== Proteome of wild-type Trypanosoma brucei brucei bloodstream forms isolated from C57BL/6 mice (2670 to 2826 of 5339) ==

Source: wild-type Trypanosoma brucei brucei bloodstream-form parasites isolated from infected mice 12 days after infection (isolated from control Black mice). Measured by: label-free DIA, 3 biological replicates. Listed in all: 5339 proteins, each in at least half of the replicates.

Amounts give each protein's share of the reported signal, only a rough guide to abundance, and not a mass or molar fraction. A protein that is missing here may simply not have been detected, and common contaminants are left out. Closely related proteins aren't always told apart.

2670. Tb927.8.8050 Nucleoporin NUP75: 23 ppm
2671. Tb927.9.12040 cap-specific 2'-O-methyltransferase: 23 ppm
2672. Tb927.4.5040 dihydrolipoamide dehydrogenase: 23 ppm
2673. Tb927.10.1520 ras-related protein Rab21, putative: 23 ppm
2674. Tb927.6.4380 Protein of unknown function (DUF544), putative: 23 ppm
2675. Tb927.7.3530 Vacuolar protein 14 C-terminal Fig4p binding, putative: 23 ppm
2676. Tb927.10.240 peroxin 14: 23 ppm
2677. Tb927.10.5030 ubiquitin/ribosomal protein S27a, putative: 23 ppm
2678. Tb927.10.2510 hypothetical protein, conserved: 23 ppm
2679. Tb927.7.2320 cAMP response protein 11: 23 ppm
2680. Tb927.9.12790 dolichol kinase, putative: 23 ppm
2681. Tb927.3.3670 Triple RNA binding domain protein 3: 23 ppm
2682. Tb927.2.5280 Enriched in surface-labeled proteome protein 1: 23 ppm
2683. Tb927.5.990 hypothetical protein, conserved: 23 ppm
2684. Tb927.11.1770 hypothetical protein, conserved: 23 ppm
2685. Tb927.5.1620 hypothetical protein, conserved: 22 ppm
2686. Tb927.10.6690 protein tyrosine phosphatase 1: 22 ppm
2687. Tb927.10.7480 hypothetical protein, conserved: 22 ppm
2688. Tb927.5.1940 hypothetical protein, conserved: 22 ppm
2689. Tb927.7.2200 mitochondrial import inner membrane translocase subunit tim9: 22 ppm
2690. Tb927.11.3320 ras-like small GTPase, putative: 22 ppm
2691. Tb927.11.12670 Methyltransferase TYW3, putative: 22 ppm
2692. Tb927.4.2340 hypothetical protein, conserved: 22 ppm
2693. Tb927.10.5870 Flagellum attachment zone protein 25: 22 ppm
2694. Tb927.11.15440 NADH dehydrogenase (ubiquinone) 1 beta subcomplex subunit, putative: 22 ppm
2695. Tb927.7.550 WD domain, G-beta repeat, putative: 22 ppm
2696. Tb927.9.2120 hypothetical protein, conserved: 22 ppm
2697. Tb927.7.1840 zinc finger protein, putative: 22 ppm
2698. Tb927.3.2280 vacuolar sorting protein 33 , putative: 22 ppm
2699. Tb927.10.8860 hypothetical protein, conserved: 22 ppm
2700. Tb927.6.2370 ubiquitin-protein ligase, putative: 22 ppm
2701. Tb927.11.4890 Cap-specific mRNA (nucleoside-2'-O-)-methyltransferase: 22 ppm
2702. Tb927.9.4360 RNA-editing ligase 1, mitochondrial: 22 ppm
2703. Tb927.10.880 thymidine kinase: 22 ppm
2704. Tb927.8.1420 acyl-CoA dehydrogenase, mitochondrial precursor, putative: 22 ppm
2705. Tb927.11.8820 glutathionylspermidine synthetase, putative: 22 ppm
2706. Tb927.4.1250 peroxisome biogenesis factor 1, putative: 22 ppm
2707. Tb927.6.4330 telomere-associated protein: 22 ppm
2708. Tb927.8.8250 amino acid transporter, putative: 22 ppm
2709. Tb927.11.10480 PQQ-like domain/WD domain, G-beta repeat/Utp21 specific WD40 associated putative domain containing protein, putative: 22 ppm
2710. Tb927.8.2850 Poly(A)-specific ribonuclease PARN-1: 22 ppm
2711. Tb927.11.5360 aldo/keto reductase, putative: 22 ppm
2712. Tb927.10.13880 hypothetical protein, conserved: 22 ppm
2713. Tb927.11.13380 VSG Exclusion Protein 2: 22 ppm
2714. Tb927.4.800 target of rapamycin kinase 3, putative: 22 ppm
2715. Tb927.10.13560 mevalonate-diphosphate decarboxylase: 22 ppm
2716. Tb927.11.13690 Radial spoke protein 11: 22 ppm
2717. Tb927.11.8080 btb/poz domain containing protein, putative: 22 ppm
2718. Tb927.11.14910 protein phosphatase 2C, putative: 22 ppm
2719. Tb927.4.1170 ankyrin, putative: 22 ppm
2720. Tb927.10.4060 Ankyrin repeats (3 copies), putative: 22 ppm
2721. Tb927.6.1190 Plus-3 domain/Zinc finger, C3HC4 type (RING finger), putative: 22 ppm
2722. Tb927.5.2590 Macro domain containing protein, putative: 22 ppm
2723. Tb927.9.5680 inositol/phosphatidylinositol phosphatase, putative: 22 ppm
2724. Tb927.2.2200 hypothetical protein, conserved: 22 ppm
2725. Tb927.10.14300 MEKK-related kinase 1, putative: 22 ppm
2726. Tb927.7.1630 Uncharacterized protein from Trypanosoma brucei: 22 ppm
2727. Tb927.11.11260 hypothetical protein, conserved: 22 ppm
2728. Tb927.10.7130 hypothetical protein, conserved: 22 ppm
2729. Tb927.8.6580 Succinate dehydrogenase [ubiquinone] flavoprotein subunit, mitochondrial: 22 ppm
2730. Ighv1-9 Immunoglobulin heavy variable V1-9: 22 ppm, detected in 2 of 3
2731. Tb927.10.15870 RNA binding protein, putative: 22 ppm
2732. Tb927.5.1590 hypothetical protein, conserved: 22 ppm
2733. Tb927.10.6020 hypothetical protein, conserved: 22 ppm
2734. Tb927.11.5050 fumarate hydratase, class I: 22 ppm
2735. Tb927.3.4640 VIT family, putative: 22 ppm
2736. Tb927.6.2830 GTPase activating protein, conserved: 22 ppm
2737. Tb927.8.6380 hypothetical protein, conserved: 22 ppm
2738. P01665 Ig kappa chain V-III region PC 7043 from Mus musculus: 22 ppm
2739. Tb927.10.2670 hypothetical protein, conserved: 22 ppm
2740. Tb927.11.6100 hypothetical protein, conserved: 22 ppm
2741. Tb927.7.5450 lipin: 22 ppm
2742. Tb927.10.11680 Voltage-gated Chloride channel Like 2: 22 ppm
2743. Tb927.11.1350 calcium uniporter protein, mitochondrial: 22 ppm
2744. Tb927.10.10160 Kinetoplast polyadenylation factor 4: 22 ppm
2745. Tb927.11.7960 kinetoplast poly(A) polymerase 1: 22 ppm
2746. Tb927.8.5450 Eflornithine transporter AAT6: 22 ppm
2747. Tb927.11.3830 hypothetical protein, conserved: 22 ppm
2748. Tb927.9.2650 Present in the outer mitochondrial membrane proteome 2: 22 ppm
2749. Tb927.3.2410 Peroxisome biogenesis factor 10: 22 ppm
2750. Tb927.10.15150 DNA-directed RNA polymerase III subunit C11, putative: 22 ppm
2751. Tb927.11.280 hypothetical protein, conserved: 22 ppm
2752. Tb927.11.6780 regulator of chromatin condensation, putative: 22 ppm
2753. Tb927.6.2190 hypothetical protein, conserved: 22 ppm
2754. Tb927.11.13940 ubiquitin-conjugating enzyme E2, putative: 21 ppm
2755. Tb927.9.8370 hypothetical protein, conserved: 21 ppm
2756. Tb927.3.800 Vacuolar iron transporter 1, putative: 21 ppm
2757. Tb927.8.2950 hypothetical protein, conserved: 21 ppm
2758. Tb927.7.4450 nucleus and spindle associated protein 3: 21 ppm
2759. Tb927.3.4230 serine peptidase, clan SB, family S8-like protein: 21 ppm
2760. Tb927.7.1360 Paraflagellar rod (PFR) assembly factor 2: 21 ppm
2761. Tb927.10.9410 Selenophosphate synthetase 2: 21 ppm
2762. Tb927.8.3780 MORN repeat, putative: 21 ppm
2763. Tb927.11.13200 LEM3 (ligand-effect modulator 3) family / CDC50 family, putative: 21 ppm
2764. Tb927.6.4220 mitogen-activated protein kinase 5: 21 ppm
2765. Tb927.11.5150 hypothetical protein, conserved: 21 ppm
2766. Eef1a1 Elongation factor 1-alpha 1 from Mus musculus: 21 ppm
2767. Tb927.3.1770 leucine-rich repeat protein (LRRP), putative: 21 ppm
2768. Tb11.v5.0421 75 kDa invariant surface glycoprotein, putative: 21 ppm
2769. Tb927.10.1900 DNA topoisomerase IA, putative: 21 ppm
2770. Tb927.5.3200 hypothetical protein, conserved: 21 ppm
2771. Tb927.11.3390 Concanavalin A-like lectin/glucanases superfamily/SPRY domain/HECT-domain (ubiquitin-transferase), putative: 21 ppm
2772. Tb927.9.15330 U3 small nucleolar RNA-associated protein 6, putative: 21 ppm
2773. Tb927.11.15000 survival of motor neuron (SMN)-like protein: 21 ppm
2774. Tb927.8.5170 hypothetical protein, conserved: 21 ppm
2775. Tb927.5.2620 hypothetical protein, conserved: 21 ppm
2776. Tb927.10.3390 predicted TLD domain protein: 21 ppm
2777. Tb927.2.3720 ubiquitin-conjugating enzyme, putative: 21 ppm
2778. Tb927.11.16210 cAMP response protein 1: 21 ppm
2779. Tb927.11.16690 Voltage-gated Chloride channel Like 3: 21 ppm
2780. Tb927.11.10580 COG (conserved oligomeric Golgi) complex component, COG2/Domain of unknown function (DUF3510), putative: 21 ppm
2781. Tb927.2.6070 mitochondrial RNA binding complex 1 subunit: 21 ppm
2782. Igkv13-85 Immunoglobulin kappa chain variable 13-85 from Mus musculus: 21 ppm
2783. Ighv5-9-1 Immunoglobulin heavy variable 5-9-1: 21 ppm
2784. Tb927.8.620: 21 ppm
2785. Tb927.8.2550 mitochondrial DNA primase: 21 ppm
2786. Tb927.4.1870 Serine/threonine-protein phosphatase 2A catalytic subunit, putative: 21 ppm
2787. Tb927.2.3370 UDP-Gal or UDP-GlcNAc-dependent glycosyltransferase, putative: 21 ppm
2788. Tb927.9.5490 cation transporter, putative: 21 ppm
2789. Tb927.10.11380 hypothetical protein, conserved: 21 ppm
2790. Tb927.11.16100 ubiquitin carboxyl-terminal hydrolase, putative: 21 ppm
2791. Tb927.11.16850 Golgi transport complex subunit 5, putative: 21 ppm
2792. Tb927.9.7540 calpain-like cysteine peptidase, putative, cysteine peptidase, Clan CA, family C2, putative: 21 ppm
2793. Tb927.10.8140 EVE domain containing protein, putative: 21 ppm
2794. Tb927.5.2280 Lysophospholipid acyltransferase 1, putative: 21 ppm
2795. Tb927.11.1080 Nucleolar protein 60: 21 ppm
2796. Tb927.11.2860 hypothetical protein, conserved: 21 ppm
2797. Tb927.10.13210 dolichyl-P-Man:GDP-ManGlcNAc2-PP-dolichyl beta-1,4-mannosyltransferase, putative: 21 ppm
2798. Tb927.10.510 Present in the outer mitochondrial membrane proteome 19: 21 ppm
2799. Tb927.7.5300 C2 domain/Ankyrin repeats (3 copies), putative: 21 ppm
2800. Tb927.8.1080 centrin-2: 21 ppm
2801. Tb927.9.15290 CHAT domain containing protein, putative: 21 ppm
2802. Tb927.1.2730 conserved protein, unknown function from Trypanosoma brucei: 21 ppm
2803. Tb927.3.2680 Ubiquitin-like domain containing protein, putative: 21 ppm
2804. Tb927.7.2330 Protein of unknown function (DUF1663), putative: 21 ppm
2805. Tb927.7.3610 hypothetical protein, conserved: 21 ppm
2806. Tb927.10.2860 POC1 centriolar protein homolog: 21 ppm
2807. Tb11.0520 dynein light chain, putative, chrX additional, unordered contigs: 21 ppm
2808. Tb927.9.9960 katanin P80 subunit, putative: 21 ppm
2809. Tb927.1.2600 pumilio/PUF RNA binding protein 9 from Trypanosoma brucei: 21 ppm
2810. Tb927.6.1270 PITH domain-containing protein: 21 ppm
2811. Tb927.8.2720 Putative serine esterase (DUF676), putative: 21 ppm
2812. Tb927.1.4720 SET domain protein 3 from Trypanosoma brucei: 21 ppm
2813. Tb927.7.6680 STE/STE11 serine/threonine-protein kinase, putative: 21 ppm
2814. Tb927.2.3660 paraflagellar rod component, putative: 21 ppm
2815. Tb927.1.3270 BRO1 domain-containing protein from Trypanosoma brucei: 21 ppm
2816. Tb927.9.15450 deubiquitinating enzyme MINDY, putative: 21 ppm
2817. Tb927.11.14690 Microtubule-binding protein MIP-T3, putative: 21 ppm
2818. Tb927.10.10830 RNA-editing substrate binding complex protein RESC13: 21 ppm
2819. Tb927.9.3870 hypothetical protein, conserved: 21 ppm
2820. Tb927.11.9180 ADP-ribosylation factor GTPase activating protein, putative: 21 ppm
2821. Tb927.10.11580 predicted WD40 repeat protein: 21 ppm
2822. Tb927.5.2180 hypothetical protein, conserved: 20 ppm
2823. Tb927.3.3180 Nucleoporin NUP98: 20 ppm
2824. Tb927.9.9260 hypothetical protein, conserved: 20 ppm
2825. Tb927.6.3250 C2H2 type zinc-finger (2 copies), putative: 20 ppm
2826. Tb927.8.7080 hypothetical protein, conserved: 20 ppm